**CL 18:2_18:1_18:1_18:2**

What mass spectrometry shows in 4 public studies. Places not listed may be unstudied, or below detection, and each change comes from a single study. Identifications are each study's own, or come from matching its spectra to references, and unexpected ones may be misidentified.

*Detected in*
liver (Mus musculus): 2 studies
A549 cells (Homo sapiens): 1 study
LS174T cells (Homo sapiens): 1 study
RCC4 cells (Homo sapiens): 1 study
kidney (Mus musculus): 1 study